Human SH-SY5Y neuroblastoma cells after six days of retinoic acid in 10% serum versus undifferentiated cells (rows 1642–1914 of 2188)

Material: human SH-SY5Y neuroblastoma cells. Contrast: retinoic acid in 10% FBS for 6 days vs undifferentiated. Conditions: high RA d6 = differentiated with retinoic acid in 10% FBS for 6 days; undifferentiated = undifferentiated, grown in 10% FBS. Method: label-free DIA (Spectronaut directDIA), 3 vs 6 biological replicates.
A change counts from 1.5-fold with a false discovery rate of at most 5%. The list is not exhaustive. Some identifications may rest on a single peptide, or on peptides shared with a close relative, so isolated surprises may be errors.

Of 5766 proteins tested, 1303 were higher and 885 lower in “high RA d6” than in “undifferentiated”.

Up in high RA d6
Protein tyrosine phosphatase type IVA 2 (PTP4A2): 2×, 3/3 agree; NADH dehydrogenase [ubiquinone] 1 beta subcomplex subunit 9 (NDUFB9): 2×, 3/3 agree; Presenilin-2 (PSEN2): 2×, 3/3 agree; Ras-related protein Rab-9A (RAB9A): 2×, 3/3 agree; GTP-binding protein 8 (GTPBP8): 2×, 3/3 agree; Protein sel-1 homolog 1 (SEL1L): 2×, 3/3 agree; Follistatin-related protein 1 (FSTL1): 2×, 3/3 agree; Dyslexia-associated protein KIAA0319-like protein (KIAA0319L): 2×, 3/3 agree; DNA-dependent protein kinase catalytic subunit (PRKDC): 2×, 3/3 agree; GPI-N-acetylgalactosamine transferase PGAP4 (PGAP4): 2×, 3/3 agree; Lysosomal alpha-glucosidase (GAA): 2×, 3/3 agree; Peptidyl-prolyl cis-trans isomerase FKBP2 (FKBP2): 2×, 3/3 agree; Sodium/potassium-transporting ATPase subunit alpha-1 (ATP1A1): 2×, 3/3 agree; Sterol-4-alpha-carboxylate 3-dehydrogenase, decarboxylating (NSDHL): 2×, 3/3 agree; Nuclear envelope pore membrane protein POM 121C (POM121C/POM121): 2×, 3/3 agree; Glycerol-3-phosphate dehydrogenase, mitochondrial (GPD2): 2×, 3/3 agree; Apoptosis-inducing factor 1, mitochondrial (AIFM1): 2×, 3/3 agree; Soluble calcium-activated nucleotidase 1 (CANT1): 1.9×, 3/3 agree; Centrosome-associated protein CEP250 (CEP250): 1.9×, 3/3 agree; Sentrin-specific protease 1 (SENP1): 1.9×, 3/3 agree; Brain acid soluble protein 1 (BASP1): 1.9×, 3/3 agree; Chondroitin sulfate synthase 2 (CHPF): 1.9×, 3/3 agree; Selenoprotein M (SELENOM): 1.9×, 3/3 agree; Dipeptidyl peptidase 2 (DPP7): 1.9×, 3/3 agree; Serine protease HTRA2, mitochondrial (HTRA2): 1.9×, 3/3 agree.
5'-3' exonuclease PLD3 (PLD3): 1.9×, 3/3 agree; Acyl-coenzyme A thioesterase 13 (ACOT13): 1.9×, 3/3 agree; Guanine nucleotide-binding protein G(I)/G(S)/G(O) subunit gamma-12 (GNG12): 1.9×, 3/3 agree; Neuroplastin (NPTN): 1.9×, 3/3 agree; Protein SCO2 homolog, mitochondrial (SCO2): 1.9×, 3/3 agree; Reticulocalbin-3 (RCN3): 1.9×, 3/3 agree; Small ribosomal subunit protein mS25 (MRPS25): 1.9×, 3/3 agree; Tetratricopeptide repeat domain 8 isoform 3 (TTC8): 1.9×, 3/3 agree; RCC1-like G exchanging factor-like protein (RCC1L): 1.9×, 3/3 agree; Endoplasmic reticulum lectin 1 (ERLEC1): 1.9×, 3/3 agree; rRNA methyltransferase 3, mitochondrial (MRM3): 1.9×, 3/3 agree; Prenylcysteine oxidase 1-like (PCYOX1L): 1.9×, 3/3 agree; Dynamin-like GTPase OPA1, mitochondrial (OPA1): 1.9×, 3/3 agree; E3 ubiquitin-protein ligase TRIM32 (TRIM32): 1.9×, 3/3 agree; NADH dehydrogenase [ubiquinone] 1 alpha subcomplex subunit 13 (NDUFA13): 1.9×, 3/3 agree; CD59 glycoprotein (CD59): 1.9×, 3/3 agree; Coiled-coil domain-containing protein 92 (CCDC92): 1.9×, 3/3 agree; Transmembrane emp24 domain-containing protein 3 (TMED3): 1.9×, 3/3 agree; ATPase family AAA domain-containing protein 3B (ATAD3B): 1.9×, 3/3 agree; Protein canopy homolog 4 (CNPY4): 1.9×, 3/3 agree; Inositol-3-phosphate synthase 1 (ISYNA1): 1.9×, 3/3 agree; Pyrroline-5-carboxylate reductase 2 (PYCR2): 1.9×, 3/3 agree; Plexin-B2 (PLXNB2): 1.9×, 3/3 agree; OCIA domain-containing protein 2 (OCIAD2): 1.9×, 3/3 agree; Putative phospholipase B-like 2 (PLBD2): 1.9×, 3/3 agree.
Mesencephalic astrocyte-derived neurotrophic factor (MANF): 1.9×, 3/3 agree; Band 4.1-like protein 5 (EPB41L5): 1.9×, 3/3 agree; GTP:AMP phosphotransferase AK3, mitochondrial (AK3): 1.9×, 3/3 agree; Guanine nucleotide-binding protein G(I)/G(S)/G(T) subunit beta-2 (GNB2): 1.9×, 3/3 agree; Heme-binding protein 1 (HEBP1): 1.9×, 3/3 agree; Guanine nucleotide-binding protein subunit alpha-11 (GNA11): 1.9×, 3/3 agree; Delta(3,5)-Delta(2,4)-dienoyl-CoA isomerase, mitochondrial (ECH1): 1.9×, 3/3 agree; Syntaxin-17 (STX17): 1.9×, 3/3 agree; BEN domain-containing protein 5 (BEND5): 1.9×, 3/3 agree; Choline transporter-like protein 2 (SLC44A2): 1.9×, 3/3 agree; Nucleobindin-1 (NUCB1): 1.9×, 3/3 agree; Prolow-density lipoprotein receptor-related protein 1 (LRP1): 1.9×, 3/3 agree; Histidine--tRNA ligase, mitochondrial (HARS2): 1.9×, 3/3 agree; Cytochrome c oxidase subunit 7C, mitochondrial (COX7C): 1.9×, 3/3 agree; Vesicular integral-membrane protein VIP36 (LMAN2): 1.9×, 3/3 agree; Ras-related protein Rap-2a (RAP2A): 1.9×, 3/3 agree; Leukocyte surface antigen CD47 (CD47): 1.9×, 3/3 agree; Malonyl-CoA decarboxylase, mitochondrial (MLYCD): 1.9×, 3/3 agree; Pyruvate dehydrogenase protein X component, mitochondrial (PDHX): 1.9×, 3/3 agree; DNA topoisomerase 2-alpha (TOP2A): 1.9×, 3/3 agree; Glypican-6 (GPC6): 1.9×, 3/3 agree; Ras-related protein Rab-10 (RAB10): 1.9×, 3/3 agree; GTPase HRas (HRAS): 1.9×, 3/3 agree; Deaminated glutathione amidase (NIT1): 1.9×, 3/3 agree; KN motif and ankyrin repeat domain-containing protein 2 (KANK2): 1.9×, 3/3 agree.
Syntaxin-6 (STX6): 1.9×, 3/3 agree; Protein FMC1 homolog (FMC1): 1.9×, 3/3 agree; NADH dehydrogenase [ubiquinone] 1 beta subcomplex subunit 4 (NDUFB4): 1.9×, 3/3 agree; Ras-related protein Rab-3D (RAB3D): 1.9×, 3/3 agree; General transcription factor IIH subunit 1 (GTF2H1): 1.9×, 3/3 agree; Ras-related protein Ral-B (RALB): 1.9×, 3/3 agree; Liprin-alpha-3 (PPFIA3): 1.9×, 3/3 agree; ATP-dependent RNA helicase SUPV3L1, mitochondrial (SUPV3L1): 1.9×, 3/3 agree; Non-selective voltage-gated ion channel VDAC2 (VDAC2): 1.9×, 3/3 agree; Mitochondrial carrier homolog 2 (MTCH2): 1.9×, 3/3 agree; Small ribosomal subunit protein mS35 (MRPS35): 1.9×, 3/3 agree; Long-chain-fatty-acid--CoA ligase 4 (ACSL4): 1.9×, 3/3 agree; Epididymis-specific alpha-mannosidase (MAN2B2): 1.9×, 3/3 agree; NADH dehydrogenase [ubiquinone] iron-sulfur protein 5 (NDUFS5): 1.9×, 3/3 agree; Protein FAM185A (FAM185A): 1.9×, 3/3 agree; Rho-related GTP-binding protein RhoG (RHOG): 1.9×, 3/3 agree; NADH dehydrogenase [ubiquinone] 1 alpha subcomplex subunit 6 (NDUFA6): 1.9×, 3/3 agree; Serpin H1 (SERPINH1): 1.9×, 3/3 agree; Adenosine 5'-monophosphoramidase HINT2 (HINT2): 1.9×, 3/3 agree; Cytoskeleton-associated protein 5 (CKAP5): 1.9×, 3/3 agree; Interferon regulatory factor 3 (IRF3): 1.9×, 3/3 agree; Protein OS-9 (OS9): 1.9×, 3/3 agree; GTP-binding protein 2 (GTPBP2): 1.9×, 3/3 agree; SWI/SNF-related matrix-associated actin-dependent regulator of chromatin subfamily A member 2 (SMARCA2): 1.9×, 3/3 agree; ERO1-like protein alpha (ERO1A): 1.8×, 3/3 agree.
ER membrane protein complex subunit 1 (EMC1): 1.8×, 3/3 agree; Golgi-resident adenosine 3',5'-bisphosphate 3'-phosphatase (BPNT2): 1.8×, 3/3 agree; Endoplasmic reticulum resident protein 44 (ERP44): 1.8×, 3/3 agree; Germinal-center associated nuclear protein (MCM3AP): 1.8×, 3/3 agree; 3-oxoacyl-[acyl-carrier-protein] synthase, mitochondrial (OXSM): 1.8×, 3/3 agree; Deoxyribonuclease-2-alpha (DNASE2): 1.8×, 3/3 agree; Charged multivesicular body protein 6 (CHMP6): 1.8×, 3/3 agree; Isoleucine--tRNA ligase, mitochondrial (IARS2): 1.8×, 3/3 agree; Endoplasmic reticulum-Golgi intermediate compartment protein 3 (ERGIC3): 1.8×, 3/3 agree; Protein YIPF4 (YIPF4): 1.8×, 3/3 agree; Apolipoprotein E (APOE): 1.8×, 3/3 agree; Ras-related protein Rab-33A (RAB33A): 1.8×, 3/3 agree; Hypoxia up-regulated protein 1 (HYOU1): 1.8×, 3/3 agree; Laminin subunit beta-1 (LAMB1): 1.8×, 3/3 agree; D-beta-hydroxybutyrate dehydrogenase, mitochondrial (BDH1): 1.8×, 3/3 agree; Transmembrane emp24 domain-containing protein 1 (TMED1): 1.8×, 3/3 agree; Cytosolic 5'-nucleotidase 3A (NT5C3A): 1.8×, 3/3 agree; UDP-glucose:glycoprotein glucosyltransferase 1 (UGGT1): 1.8×, 3/3 agree; Lysosomal acid glucosylceramidase (GBA1): 1.8×, 3/3 agree; Protein disulfide-isomerase A6 (PDIA6): 1.8×, 3/3 agree; Complex I assembly factor ACAD9, mitochondrial (ACAD9): 1.8×, 3/3 agree; Ras-related protein Rab-2A (RAB2A): 1.8×, 3/3 agree; Armadillo repeat-containing X-linked protein 3 (ARMCX3): 1.8×, 3/3 agree; MICOS complex subunit MIC13 (MICOS13): 1.8×, 3/3 agree; Syntaxin-1A (STX1A): 1.8×, 3/3 agree.
Ras-related protein Rab-3C (RAB3C): 1.8×, 3/3 agree; Prostaglandin reductase 1 (PTGR1): 1.8×, 3/3 agree; Phospholipid-transporting ATPase IA (ATP8A1): 1.8×, 3/3 agree; Protein YIF1A (YIF1A): 1.8×, 3/3 agree; Surfeit locus protein 4 (SURF4): 1.8×, 3/3 agree; Distal membrane-arm assembly complex protein 2 (DMAC2): 1.8×, 3/3 agree; Thioredoxin reductase 2, mitochondrial (TXNRD2): 1.8×, 3/3 agree; Signal transducer and activator of transcription (STAT3): 1.8×, 3/3 agree; E3 ubiquitin-protein ligase MARCHF5 (MARCHF5): 1.8×, 3/3 agree; Protein disulfide-isomerase A3 (PDIA3): 1.8×, 3/3 agree; Transmembrane emp24 domain-containing protein 5 (TMED5): 1.8×, 3/3 agree; Acyl-coenzyme A thioesterase 9, mitochondrial (ACOT9): 1.8×, 3/3 agree; Cell cycle control protein 50A (TMEM30A): 1.8×, 3/3 agree; Evolutionarily conserved signaling intermediate in Toll pathway, mitochondrial (ECSIT): 1.8×, 3/3 agree; Small ribosomal subunit protein mS31 (MRPS31): 1.8×, 3/3 agree; Large ribosomal subunit protein bL28m (MRPL28): 1.8×, 3/3 agree; STING ER exit protein (STEEP1): 1.8×, 3/3 agree; Guanine nucleotide-binding protein G(o) subunit alpha (GNAO1): 1.8×, 3/3 agree; Outer dense fiber protein 2 (ODF2): 1.8×, 3/3 agree; Diacylglycerol lipase-beta (DAGLB): 1.8×, 3/3 agree; Ubiquitin-conjugating enzyme E2 J2 (UBE2J2): 1.8×, 3/3 agree; Adenosine 3'-phospho 5'-phosphosulfate transporter 1 (SLC35B2): 1.8×, 3/3 agree; Transmembrane emp24 domain-containing protein 7 (TMED7): 1.8×, 3/3 agree; Retinol dehydrogenase 13 (RDH13): 1.8×, 3/3 agree; Enoyl-CoA delta isomerase 2 (ECI2): 1.8×, 3/3 agree.
Peroxisomal ATPase PEX6 (PEX6): 1.8×, 3/3 agree; Myeloid-derived growth factor (MYDGF): 1.8×, 3/3 agree; Transcription factor Sp4 (SP4): 1.8×, 3/3 agree; DNA topoisomerase 2-beta (TOP2B): 1.8×, 3/3 agree; Protein FAM177A1 (FAM177A1): 1.8×, 3/3 agree; Palmitoyl-protein thioesterase ABHD10, mitochondrial (ABHD10): 1.8×, 3/3 agree; Procollagen galactosyltransferase 1 (COLGALT1): 1.8×, 3/3 agree; Single-stranded DNA-binding protein 2 (SSBP2): 1.8×, 3/3 agree; Trimethyllysine dioxygenase, mitochondrial (TMLHE): 1.8×, 3/3 agree; Transmembrane 9 superfamily member 2 (TM9SF2): 1.8×, 3/3 agree; Sodium-dependent noradrenaline transporter (SLC6A2): 1.8×, 3/3 agree; Tubulin alpha-4A chain (TUBA4A): 1.8×, 3/3 agree; Mitochondrial ribosome-associated GTPase 1 (MTG1): 1.8×, 3/3 agree; Synaptotagmin-1 (SYT1): 1.8×, 3/3 agree; Serine/threonine-protein phosphatase 2A 56 kDa regulatory subunit beta isoform (PPP2R5B): 1.8×, 3/3 agree; Protein disulfide-isomerase TMX3 (TMX3): 1.8×, 3/3 agree; Peroxisomal bifunctional enzyme (EHHADH): 1.8×, 3/3 agree; Large ribosomal subunit protein mL62 (MRPL58): 1.8×, 3/3 agree; Ras-related protein Rab-22A (RAB22A): 1.8×, 3/3 agree; Pogo transposable element with ZNF domain (POGZ): 1.8×, 3/3 agree; Arf-GAP with SH3 domain, ANK repeat and PH domain-containing protein 2 (ASAP2): 1.8×, 3/3 agree; Paired amphipathic helix protein Sin3a (SIN3A): 1.8×, 3/3 agree; N-acetylglucosamine-6-sulfatase (GNS): 1.8×, 3/3 agree; Prostaglandin E synthase 2 (PTGES2): 1.8×, 3/3 agree; Septin-6 (SEPTIN6): 1.8×, 3/3 agree.
Glutamate dehydrogenase 1, mitochondrial (GLUD1): 1.8×, 3/3 agree; Casein kinase I isoform gamma-2 (CSNK1G2): 1.8×, 3/3 agree; Syntaxin-16 (STX16): 1.8×, 3/3 agree; Small ribosomal subunit protein uS10m (MRPS10): 1.8×, 3/3 agree; Bis(monoacylglycero)phosphate synthase CLN5 (CLN5): 1.8×, 3/3 agree; Guanine nucleotide-binding protein G(i) subunit alpha-3 (GNAI3): 1.8×, 3/3 agree; Methylmalonate-semialdehyde/malonate-semialdehyde dehydrogenase [acylating], mitochondrial (ALDH6A1): 1.8×, 3/3 agree; Peptidyl-prolyl cis-trans isomerase B (PPIB): 1.8×, 3/3 agree; Succinate--CoA ligase [ADP-forming] subunit beta, mitochondrial (SUCLA2): 1.8×, 3/3 agree; Mitochondrial Rho GTPase 2 (RHOT2): 1.8×, 3/3 agree; 45 kDa calcium-binding protein (SDF4): 1.7×, 3/3 agree; CD81 antigen (CD81): 1.7×, 3/3 agree; UPF0598 protein C8orf82 (C8orf82): 1.7×, 3/3 agree; Syntaxin-binding protein 1 (STXBP1): 1.7×, 3/3 agree; Acetyl-CoA acetyltransferase, mitochondrial (ACAT1): 1.7×, 3/3 agree; Protein bicaudal D homolog 1 (BICD1): 1.7×, 3/3 agree; Myotubularin-related protein 5 (SBF1): 1.7×, 3/3 agree; Large ribosomal subunit protein uL3m (MRPL3): 1.7×, 3/3 agree; Dehydrogenase/reductase SDR family member 7B (DHRS7B): 1.7×, 3/3 agree; Formin-like protein 2 (FMNL2): 1.7×, 3/3 agree; Nipped-B-like protein (NIPBL): 1.7×, 3/3 agree.

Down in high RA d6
Cytospin-A (SPECC1L): 1.5×, 3/3 agree; Histidine--tRNA ligase, cytoplasmic (HARS1): 1.5×, 3/3 agree; CB1 cannabinoid receptor-interacting protein 1 (CNRIP1): 1.5×, 3/3 agree; Acyl-CoA-binding protein (DBI): 1.5×, 3/3 agree; Proteasome inhibitor PI31 subunit (PSMF1): 1.5×, 3/3 agree; Haloacid dehalogenase-like hydrolase domain-containing protein 2 (HDHD2): 1.5×, 3/3 agree; Peptidyl-prolyl cis-trans isomerase-like 3 (PPIL3): 1.5×, 3/3 agree; Ubiquitin carboxyl-terminal hydrolase isozyme L3 (UCHL3): 1.5×, 3/3 agree; Rab3 GTPase-activating protein non-catalytic subunit (RAB3GAP2): 1.5×, 3/3 agree; Eukaryotic translation initiation factor 2A (EIF2A): 1.5×, 3/3 agree; Small ubiquitin-related modifier 3 (SUMO3): 1.5×, 3/3 agree; Serine/threonine-protein kinase PAK 2 (PAK2): 1.5×, 3/3 agree; Eukaryotic translation initiation factor 5 (EIF5): 1.5×, 3/3 agree; Ubiquitin-ribosomal protein eS31 fusion protein (RPS27A): 1.5×, 3/3 agree; Density-regulated protein (DENR): 1.5×, 3/3 agree; MYG1 exonuclease (MYG1): 1.5×, 3/3 agree; Parkinson disease protein 7 (PARK7): 1.5×, 3/3 agree; Ubiquitin-like domain-containing CTD phosphatase 1 (UBLCP1): 1.5×, 3/3 agree; DNA mismatch repair protein Msh6 (MSH6): 1.5×, 3/3 agree; 3-mercaptopyruvate sulfurtransferase (MPST): 1.5×, 3/3 agree; Ataxin-3 (ATXN3): 1.5×, 3/3 agree; Sorting nexin-1 (SNX1): 1.5×, 3/3 agree; Rab proteins geranylgeranyltransferase component A 2 (CHML): 1.5×, 3/3 agree.
Metallothionein-2 (MT2A): 1.5×, 3/3 agree; T-complex protein 1 subunit alpha (TCP1): 1.5×, 3/3 agree; Casein kinase II subunit beta (CSNK2B): 1.5×, 3/3 agree; Translin (TSN): 1.5×, 3/3 agree; WASH complex subunit 2C (WASHC2C/WASHC2A): 1.5×, 3/3 agree; Ubiquitin-like-conjugating enzyme ATG3 (ATG3): 1.5×, 3/3 agree; RPS10-NUDT3 readthrough (RPS10-NUDT3): 1.5×, 3/3 agree; Male-enhanced antigen 1 (MEA1): 1.5×, 3/3 agree; Ras GTPase-activating protein-binding protein 2 (G3BP2): 1.5×, 3/3 agree; D-dopachrome decarboxylase (DDT): 1.5×, 3/3 agree; Glucosamine 6-phosphate N-acetyltransferase (GNPNAT1): 1.5×, 3/3 agree; Aminoacylase-1 (ACY1): 1.5×, 3/3 agree; Natural resistance-associated macrophage protein 2 (SLC11A2): 1.5×, 3/3 agree; Protein SGT1 homolog (SUGT1): 1.5×, 3/3 agree; UTP--glucose-1-phosphate uridylyltransferase (UGP2): 1.5×, 3/3 agree; Ferritin heavy chain (FTH1): 1.5×, 3/3 agree; tRNA-splicing endonuclease subunit Sen34 (TSEN34): 1.5×, 3/3 agree; Exosome complex component RRP41 (EXOSC4): 1.5×, 3/3 agree; COP9 signalosome complex subunit 3 (COPS3): 1.5×, 3/3 agree; Immunity-related GTPase family Q protein (IRGQ): 1.5×, 3/3 agree; Leucine-rich repeat and calponin homology domain-containing protein 1 (LRCH1): 1.5×, 3/3 agree; Myosin regulatory light chain 12B (MYL12B/MYL12A): 1.5×, 3/3 agree; Poly(rC)-binding protein 1 (PCBP1): 1.5×, 3/3 agree.
2-aminoethanethiol dioxygenase (ADO): 1.5×, 3/3 agree; Exosome complex component RRP4 (EXOSC2): 1.5×, 3/3 agree; Serine/arginine-rich splicing factor 11 (SRSF11): 1.5×, 3/3 agree; Chromobox protein homolog 2 (CBX2): 1.5×, 3/3 agree; U8 snoRNA-decapping enzyme (NUDT16): 1.5×, 3/3 agree; THO complex subunit 4 (ALYREF): 1.5×, 3/3 agree; Large ribosomal subunit protein eL15 (RPL15): 1.5×, 3/3 agree; Transcriptional regulator QRICH1 (QRICH1): 1.5×, 3/3 agree; Eukaryotic translation initiation factor 3 subunit M (EIF3M): 1.5×, 3/3 agree; Rap1 GTPase-GDP dissociation stimulator 1 (RAP1GDS1): 1.5×, 3/3 agree; Translation initiation factor eIF2B subunit epsilon (EIF2B5): 1.5×, 3/3 agree; Small EDRK-rich factor 2 (SERF2): 1.5×, 3/3 agree; Creatine kinase B-type (CKB): 1.5×, 3/3 agree; Ataxin-10 (ATXN10): 1.5×, 3/3 agree; Geranylgeranyl transferase type-2 subunit alpha (RABGGTA): 1.5×, 3/3 agree; Superkiller complex protein 2 (SKIC2): 1.5×, 3/3 agree; Double-strand break repair protein MRE11 (MRE11): 1.5×, 3/3 agree; Telomerase Cajal body protein 1 (WRAP53): 1.5×, 3/3 agree; Peptidyl-prolyl cis-trans isomerase FKBP1A (FKBP1A): 1.5×, 3/3 agree; Guanine nucleotide exchange factor MSS4 (RABIF): 1.5×, 3/3 agree; Ethylmalonyl-CoA decarboxylase (ECHDC1): 1.5×, 3/3 agree; Glycine--tRNA ligase (GARS1): 1.5×, 3/3 agree; Hsp90 co-chaperone Cdc37 (CDC37): 1.5×, 3/3 agree.
MARCKS-related protein (MARCKSL1): 1.5×, 3/3 agree; Huntingtin-interacting protein K (HYPK): 1.5×, 3/3 agree; Mothers against decapentaplegic homolog 4 (SMAD4): 1.5×, 3/3 agree; Importin-7 (IPO7): 1.5×, 3/3 agree; cAMP-regulated phosphoprotein 19 (ARPP19): 1.5×, 3/3 agree; UV excision repair protein RAD23 homolog B (RAD23B): 1.5×, 3/3 agree; Diphosphomevalonate decarboxylase (MVD): 1.5×, 3/3 agree; ADP-ribosylation factor GTPase-activating protein 1 (ARFGAP1): 1.5×, 3/3 agree.